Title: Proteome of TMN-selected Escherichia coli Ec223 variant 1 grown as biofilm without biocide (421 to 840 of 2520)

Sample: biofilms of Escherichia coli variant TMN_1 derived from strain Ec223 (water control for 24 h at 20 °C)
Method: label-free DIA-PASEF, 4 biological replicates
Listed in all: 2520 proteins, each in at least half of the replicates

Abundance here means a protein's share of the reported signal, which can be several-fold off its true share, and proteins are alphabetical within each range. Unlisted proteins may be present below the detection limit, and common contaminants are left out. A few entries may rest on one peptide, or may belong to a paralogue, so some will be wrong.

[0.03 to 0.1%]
accA – Acetyl-coenzyme A carboxylase carboxyl transferase subunit alpha
acuI – Probable acrylyl-CoA reductase AcuI
apaG – Protein ApaG
apt – Adenine phosphoribosyltransferase
argD – Acetylornithine/succinyldiaminopimelate aminotransferase
aroB – 3-dehydroquinate synthase
aroF – Phospho-2-dehydro-3-deoxyheptonate aldolase, Tyr-sensitive
asd – Aspartate-semialdehyde dehydrogenase
asnB – Asparagine synthetase B [glutamine-hydrolyzing]
astB – N-succinylarginine dihydrolase
astE – Succinylglutamate desuccinylase
bcsB – Cyclic di-GMP-binding protein
cbpA – Curved DNA-binding protein
clpA – ATP-dependent Clp protease ATP-binding subunit ClpA
clpX – ATP-dependent Clp protease ATP-binding subunit ClpX
cpxR – Transcriptional regulatory protein CpxR
csgA – Major curlin subunit
cspG – Cold shock-like protein CspG
cycA – D-serine/D-alanine/glycine transporter
cyoB – Cytochrome bo(3) ubiquinol oxidase subunit 1
cysH – Phosphoadenosine 5'-phosphosulfate reductase
cysQ – 3'(2'),5'-bisphosphate nucleotidase CysQ
dapD – 2,3,4,5-tetrahydropyridine-2,6-dicarboxylate N-succinyltransferase
dcp – Dipeptidyl carboxypeptidase
ddlB – D-alanine--D-alanine ligase B
dhaL – PEP-dependent dihydroxyacetone kinase, ADP-binding subunit DhaL
dmsA – Dimethyl sulfoxide reductase DmsA
dnaJ – Chaperone protein DnaJ
engB – Probable GTP-binding protein EngB
erfK – Probable L,D-transpeptidase ErfK/SrfK
erpA – Iron-sulfur cluster insertion protein ErpA
fadR – Fatty acid metabolism regulator protein
fbp – Fructose-1,6-bisphosphatase class 1
ffh – Signal recognition particle protein
fic – Probable protein adenylyltransferase Fic
folD – Bifunctional protein FolD
fre – NAD(P)H-flavin reductase
frmA – S-(hydroxymethyl)glutathione dehydrogenase
ftnA – Bacterial non-heme ferritin
fumB – Fumarate hydratase class I, anaerobic
gabD – Succinate-semialdehyde dehydrogenase [NADP(+)] GabD
gcd – Quinoprotein glucose dehydrogenase
ggt – Glutathione hydrolase proenzyme
glaH – Glutarate 2-hydroxylase
gldA – Glycerol dehydrogenase
glgA – Glycogen synthase
glgC – Glucose-1-phosphate adenylyltransferase
glgP – Glycogen phosphorylase
glmM – Phosphoglucosamine mutase
glmU – Bifunctional protein GlmU
glnH – Glutamine-binding periplasmic protein
glnQ – Glutamine transport ATP-binding protein GlnQ
glpD – Aerobic glycerol-3-phosphate dehydrogenase
glpK – Glycerol kinase
glsA1 – Glutaminase 1
gltL – Glutamate/aspartate import ATP-binding protein GltL
glyQ – Glycine--tRNA ligase alpha subunit
gmhB – D-glycero-beta-D-manno-heptose-1,7-bisphosphate 7-phosphatase
gnsB – Protein GnsB
gor – Glutathione reductase
gstA – Glutathione S-transferase GstA
guaC – GMP reductase
hemB – Delta-aminolevulinic acid dehydratase
hemX – Protein HemX
hemY – Protein HemY
hisS – Histidine--tRNA ligase
hldE – Bifunctional protein HldE
hslO – 33 kDa chaperonin
hslV – ATP-dependent protease subunit HslV
hupB – DNA-binding protein HU-beta
hyaA – Hydrogenase-1 small chain
ileS – Isoleucine--tRNA ligase
ilvC – Ketol-acid reductoisomerase (NADP(+))
infA – Translation initiation factor IF-1
iscU – Iron-sulfur cluster assembly scaffold protein IscU
katG – Catalase-peroxidase
kdgR – HTH-type transcriptional regulator KdgR
kdsB – 3-deoxy-manno-octulosonate cytidylyltransferase
lamB – Maltoporin
ldhA – D-lactate dehydrogenase
lolA – Outer-membrane lipoprotein carrier protein
lolB – Outer-membrane lipoprotein LolB
lptD – LPS-assembly protein LptD
lsrG – (4S)-4-hydroxy-5-phosphonooxypentane-2,3-dione isomerase
maeA – NAD-dependent malic enzyme
maeB – NADP-dependent malic enzyme
malE – Maltose/maltodextrin-binding periplasmic protein
malP – Maltodextrin phosphorylase
manA – Mannose-6-phosphate isomerase
manY – PTS system mannose-specific EIIC component
maoP – Macrodomain Ori protein
map – Methionine aminopeptidase
menB – 1,4-dihydroxy-2-naphthoyl-CoA synthase
metG – Methionine--tRNA ligase
metH – Methionine synthase
metQ – D-methionine-binding lipoprotein MetQ
mlaD – Intermembrane phospholipid transport system binding protein MlaD
moaB – Molybdenum cofactor biosynthesis protein B
mog – Molybdopterin adenylyltransferase
mscL – Large-conductance mechanosensitive channel
mtlD – Mannitol-1-phosphate 5-dehydrogenase
mtnN – 5'-methylthioadenosine/S-adenosylhomocysteine nucleosidase
murA – UDP-N-acetylglucosamine 1-carboxyvinyltransferase
nadE – NH(3)-dependent NAD(+) synthetase
nagB – Glucosamine-6-phosphate deaminase
nagD – Ribonucleotide monophosphatase NagD
nagE – PTS system N-acetylglucosamine-specific EIICBA component
ndh – Type II NADH:quinone oxidoreductase
nemA – N-ethylmaleimide reductase
nuoA – NADH-quinone oxidoreductase subunit A
nuoF – NADH-quinone oxidoreductase subunit F
nuoH – NADH-quinone oxidoreductase subunit H
nuoI – NADH-quinone oxidoreductase subunit I
nupC – Nucleoside permease NupC
obgE – GTPase ObgE/CgtA
pal – Peptidoglycan-associated lipoprotein
pdxB – Erythronate-4-phosphate dehydrogenase
pepE – Peptidase E
pflA – Pyruvate formate-lyase 1-activating enzyme
pheS – Phenylalanine--tRNA ligase alpha subunit
phoP – Transcriptional regulatory protein PhoP
pitA – Low-affinity inorganic phosphate transporter PitA
pmbA – Metalloprotease PmbA
pntA – NAD(P) transhydrogenase subunit alpha
pntB – NAD(P) transhydrogenase subunit beta
polA – DNA polymerase I
poxB – Pyruvate dehydrogenase [ubiquinone]
ppc – Phosphoenolpyruvate carboxylase
ppiC – Peptidyl-prolyl cis-trans isomerase C
prc – Tail-specific protease
prfB – Peptide chain release factor RF2
prfC – Peptide chain release factor RF3
psd – Phosphatidylserine decarboxylase proenzyme
pspA – Phage shock protein A
pstS – Phosphate-binding protein PstS
purE – N5-carboxyaminoimidazole ribonucleotide mutase
purK – N5-carboxyaminoimidazole ribonucleotide synthase
purR – HTH-type transcriptional repressor PurR
pyrC – Dihydroorotase
pyrF – Orotidine 5'-phosphate decarboxylase
pyrH – Uridylate kinase
rcnB – Nickel/cobalt homeostasis protein RcnB
rdgC – Recombination-associated protein RdgC
rfbA – Glucose-1-phosphate thymidylyltransferase 1
rfbB – dTDP-glucose 4,6-dehydratase 1
rfbD – dTDP-4-dehydrorhamnose reductase
ribC – Riboflavin synthase
rimP – Ribosome maturation factor RimP
rlmG – Ribosomal RNA large subunit methyltransferase G
rlmN – Dual-specificity RNA methyltransferase RlmN
rluB – Ribosomal large subunit pseudouridine synthase B
rnb – Exoribonuclease 2
rnr – Ribonuclease R
rob – Right origin-binding protein
rodZ – Cytoskeleton protein RodZ
roxA – Ribosomal protein uL16 3-hydroxylase
rsfS – Ribosomal silencing factor RsfS
secA – Protein translocase subunit SecA
secF – Protein translocase subunit SecF
secY – Protein translocase subunit SecY
seqA – Negative modulator of initiation of replication
slyA – Transcriptional regulator SlyA
slyB – Outer membrane lipoprotein SlyB
speA – Biosynthetic arginine decarboxylase
sspB – Stringent starvation protein B
surA – Chaperone SurA
tcyJ – L-cystine-binding protein TcyJ
tdcF – Putative reactive intermediate deaminase TdcF
tldD – Metalloprotease TldD
tolC – Outer membrane protein TolC
trxB – Thioredoxin reductase
tsx – Nucleoside-specific channel-forming protein Tsx
tyrS – Tyrosine--tRNA ligase
ubiE – Ubiquinone/menaquinone biosynthesis C-methyltransferase UbiE
uxaB – Altronate oxidoreductase
yaiA – Uncharacterized protein YaiA
yajG – Uncharacterized lipoprotein YajG
ybeL – Uncharacterized protein YbeL
ybeZ – PhoH-like protein
ybiT – Probable ATP-binding protein YbiT
ycaO – Ribosomal protein S12 methylthiotransferase accessory factor YcaO
ycaR – UPF0434 protein YcaR
yceD – Large ribosomal RNA subunit accumulation protein YceD
yceF – 7-methyl-GTP pyrophosphatase
ycfP – UPF0227 protein YcfP
ycgB – Uncharacterized protein YcgB
yciN – Protein YciN
ydiZ – Uncharacterized protein YdiZ
yeaH – UPF0229 protein YeaH
yebV – Uncharacterized protein YebV
yeeZ – Protein YeeZ
yfcG – Disulfide-bond oxidoreductase YfcG
yfcH – Epimerase family protein YfcH
yfgM – Ancillary SecYEG translocon subunit
yggN – Uncharacterized protein YggN
yggX – Probable Fe(2+)-trafficking protein
ygiC – Putative acid--amine ligase YgiC
ygiM – Uncharacterized protein YgiM
yhbS – Uncharacterized N-acetyltransferase YhbS
yhdW – Putative amino-acid ABC transporter-binding protein YhdW
yibN – Uncharacterized protein YibN
yicC – Endoribonuclease YicC
yidC – Membrane protein insertase YidC
yjcH – Inner membrane protein YjcH
yjdI – Uncharacterized protein YjdI
yjgH – RutC family protein YjgH
yjgR – Uncharacterized protein YjgR
ynjE – Thiosulfate sulfurtransferase YnjE
yoaC – Uncharacterized protein YoaC
ypfH – Esterase YpfH
yqjG – Glutathionyl-hydroquinone reductase YqjG
yqjK – Uncharacterized protein YqjK

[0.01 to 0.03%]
acnA – Aconitate hydratase A
acrB – Multidrug efflux pump subunit AcrB
add – Adenosine deaminase
agaR – Putative aga operon transcriptional repressor
alaC – Glutamate-pyruvate aminotransferase AlaC
ansB – L-asparaginase 2
argG – Argininosuccinate synthase
argS – Arginine--tRNA ligase
aroA – 3-phosphoshikimate 1-carboxyvinyltransferase
aroC – Chorismate synthase
aroE – Shikimate dehydrogenase (NADP(+))
artI – Putative ABC transporter arginine-binding protein 2
atpH – ATP synthase subunit delta
bcsF – Cellulose biosynthesis protein BcsF
bioD2 – ATP-dependent dethiobiotin synthetase BioD 2
bluR – HTH-type transcriptional repressor BluR
btuR – Corrinoid adenosyltransferase
can – Carbonic anhydrase 2
cdd – Cytidine deaminase
chaB – Putative cation transport regulator ChaB
cmk – Cytidylate kinase
cmoA – Carboxy-S-adenosyl-L-methionine synthase
cnoX – Chaperedoxin
coaD – Phosphopantetheine adenylyltransferase
corA – Magnesium transport protein CorA
csgB – Minor curlin subunit
csgC – Curli assembly protein CsgC
csgD – CsgBAC operon transcriptional regulatory protein
csgF – Curli production assembly/transport component CsgF
cysB – HTH-type transcriptional regulator CysB
cysI – Sulfite reductase [NADPH] hemoprotein beta-component
cysP – Thiosulfate-binding protein
dadX – Alanine racemase, catabolic
damX – Cell division protein DamX
dapB – 4-hydroxy-tetrahydrodipicolinate reductase
darP – Dual-action ribosomal maturation protein DarP
dbpA – ATP-dependent RNA helicase DbpA
dcuA – C4-dicarboxylate transporter DcuA
dcyD – D-cysteine desulfhydrase
ddlA – D-alanine--D-alanine ligase A
def – Peptide deformylase
dnaN – Beta sliding clamp
dosC – Diguanylate cyclase DosC
dsbC – Thiol:disulfide interchange protein DsbC
dut – Deoxyuridine 5'-triphosphate nucleotidohydrolase
dxs – 1-deoxy-D-xylulose-5-phosphate synthase
efeO – Iron uptake system component EfeO
fabD – Malonyl CoA-acyl carrier protein transacylase
fabZ – 3-hydroxyacyl-[acyl-carrier-protein] dehydratase FabZ
fadB – Fatty acid oxidation complex subunit alpha
fadD – Long-chain-fatty-acid--CoA ligase
fadE – Acyl-coenzyme A dehydrogenase
fhuA – Ferrichrome outer membrane transporter/phage receptor
fis – DNA-binding protein Fis
fmt – Methionyl-tRNA formyltransferase
fnr – Fumarate and nitrate reduction regulatory protein
folE – GTP cyclohydrolase 1
folP – Dihydropteroate synthase
ftsA – Cell division protein FtsA
ftsY – Signal recognition particle receptor FtsY
galM – Aldose 1-epimerase
gcvP – Glycine dehydrogenase (decarboxylating)
glgB – 1,4-alpha-glucan branching enzyme GlgB
glk – Glucokinase
glnS – Glutamine--tRNA ligase
gloB – Hydroxyacylglutathione hydrolase GloB
gloC – Hydroxyacylglutathione hydrolase GloC
gmk – Guanylate kinase
gpsA – Glycerol-3-phosphate dehydrogenase [NAD(P)+]
grxD – Glutaredoxin 4
gshB – Glutathione synthetase
htpX – Protease HtpX
hyaB – Hydrogenase-1 large chain
iclR – Transcriptional repressor IclR
ilvH – Acetolactate synthase isozyme 3 small subunit
ispF – 2-C-methyl-D-erythritol 2,4-cyclodiphosphate synthase
ispG – 4-hydroxy-3-methylbut-2-en-1-yl diphosphate synthase (flavodoxin)
ispH – 4-hydroxy-3-methylbut-2-enyl diphosphate reductase
ligA – DNA ligase
lipA – Lipoyl synthase
loiP – Metalloprotease LoiP
lpoA – Penicillin-binding protein activator LpoA
lptB – Lipopolysaccharide export system ATP-binding protein LptB
lptE – LPS-assembly lipoprotein LptE
malM – Maltose operon periplasmic protein
mdoG – Glucans biosynthesis protein G
mdtE – Multidrug resistance protein MdtE
minE – Cell division topological specificity factor
mipA – MltA-interacting protein
mlaA – Intermembrane phospholipid transport system lipoprotein MlaA
mnmA – tRNA-specific 2-thiouridylase MnmA
moeA – Molybdopterin molybdenumtransferase
mrcB – Penicillin-binding protein 1B
mrp – Iron-sulfur cluster carrier protein
msbA – ATP-dependent lipid A-core flippase
msrC – Free methionine-R-sulfoxide reductase
nagZ – Beta-hexosaminidase
nlpD – Murein hydrolase activator NlpD
nlpI – Lipoprotein NlpI
nrdR – Transcriptional repressor NrdR
nuoB – NADH-quinone oxidoreductase subunit B
otsA – Trehalose-6-phosphate synthase
panC – Pantothenate synthetase
pdxJ – Pyridoxine 5'-phosphate synthase
pepA – Cytosol aminopeptidase
pepT – Peptidase T
pheA – Bifunctional chorismate mutase/prephenate dehydratase
plsB – Glycerol-3-phosphate acyltransferase
potF – Putrescine-binding periplasmic protein PotF
ppk – Polyphosphate kinase
ppnN – Pyrimidine/purine nucleotide 5'-monophosphate nucleosidase
pqiB – Intermembrane transport protein PqiB
proA – Gamma-glutamyl phosphate reductase
proC – Pyrroline-5-carboxylate reductase
proP – Proline/betaine transporter
prpD – 2-methylcitrate dehydratase
pyrE – Orotate phosphoribosyltransferase
queD – 6-carboxy-5,6,7,8-tetrahydropterin synthase
queF – NADPH-dependent 7-cyano-7-deazaguanine reductase
rapA – RNA polymerase-associated protein RapA
relA – GTP pyrophosphokinase
ribD – Riboflavin biosynthesis protein RibD
ribE – 6,7-dimethyl-8-ribityllumazine synthase
rlmB – 23S rRNA (guanosine-2'-O-)-methyltransferase RlmB
rlmE – Ribosomal RNA large subunit methyltransferase E
rlmJ – Ribosomal RNA large subunit methyltransferase J
rlmL – Ribosomal RNA large subunit methyltransferase K/L
rlpA – Endolytic peptidoglycan transglycosylase RlpA
rluD – Ribosomal large subunit pseudouridine synthase D
rpe – Ribulose-phosphate 3-epimerase
rpmH – Large ribosomal subunit protein bL34
rsd – Regulator of sigma D
rsgA – Small ribosomal subunit biogenesis GTPase RsgA
rsmA – Ribosomal RNA small subunit methyltransferase A
rsmH – Ribosomal RNA small subunit methyltransferase H
rsuA – Ribosomal small subunit pseudouridine synthase A
secB – Protein-export protein SecB
secG – Protein-export membrane protein SecG
selD – Selenide, water dikinase
sixA – Phosphohistidine phosphatase SixA
smpB – SsrA-binding protein
sodC – Superoxide dismutase [Cu-Zn]
sohB – Probable protease SohB
speB – Agmatinase
sseA – 3-mercaptopyruvate sulfurtransferase
sufC – Probable ATP-dependent transporter SufC
tas – Protein tas
tesB – Acyl-CoA thioesterase 2
tgt – Queuine tRNA-ribosyltransferase
thrA – Bifunctional aspartokinase/homoserine dehydrogenase 1
thrC – Threonine synthase
tolQ – Tol-Pal system protein TolQ
tolR – Tol-Pal system protein TolR
trmJ – tRNA (cytidine/uridine-2'-O-)-methyltransferase TrmJ
trpB – Tryptophan synthase beta chain
truB – tRNA pseudouridine synthase B
truD – tRNA pseudouridine synthase D
tsaC – Threonylcarbamoyl-AMP synthase
tyrB – Aromatic-amino-acid aminotransferase
udk – Uridine kinase
ugpB – sn-glycerol-3-phosphate-binding periplasmic protein UgpB
ushA – Protein UshA
uspA – Universal stress protein A
uup – ATP-binding protein Uup
uvrA – UvrABC system protein A
uxuA – Mannonate dehydratase
uxuB – D-mannonate oxidoreductase
wecE – dTDP-4-amino-4,6-dideoxygalactose transaminase
wzzB – Chain length determinant protein
wzzE – ECA polysaccharide chain length modulation protein
xthA – Exodeoxyribonuclease III
ybaB – Nucleoid-associated protein YbaB
ybaK – Cys-tRNA(Pro)/Cys-tRNA(Cys) deacylase YbaK
ybcJ – Putative RNA-binding protein YbcJ
ybeD – UPF0250 protein YbeD
ybhB – UPF0098 protein YbhB
ybiB – Uncharacterized protein YbiB
ybiU – Uncharacterized protein YbiU
yceH – UPF0502 protein YceH
yceM – Putative oxidoreductase YceM
ydbK – Probable pyruvate-flavodoxin oxidoreductase
ydcH – Uncharacterized protein YdcH
ydcJ – 2-oxoadipate dioxygenase/decarboxylase
ydjY – Uncharacterized protein YdjY
yeaY – Uncharacterized lipoprotein YeaY
yebC – Probable transcriptional regulatory protein YebC
yeeN – Probable transcriptional regulatory protein YeeN
yeiP – Elongation factor P-like protein
yfbR – 5'-deoxynucleotidase YfbR
yfbU – UPF0304 protein YfbU
yfeY – Uncharacterized protein YfeY
yfhM – Alpha-2-macroglobulin
ygeY – Uncharacterized protein YgeY
ygfB – UPF0149 protein YgfB
ygfZ – tRNA-modifying protein YgfZ
yggL – Uncharacterized protein YggL
yghA – Uncharacterized oxidoreductase YghA
yghU – Disulfide-bond oxidoreductase YghU
ygiB – UPF0441 protein YgiB
ygiF – Inorganic triphosphatase
ygiN – Probable quinol monooxygenase YgiN
yhhX – Uncharacterized oxidoreductase YhhX
yibL – Uncharacterized protein YibL
yihX – Alpha-D-glucose 1-phosphate phosphatase YihX
yjaG – Uncharacterized protein YjaG
yjdC – HTH-type transcriptional regulator YjdC
ymdB – O-acetyl-ADP-ribose deacetylase
yqfB – N(4)-acetylcytidine amidohydrolase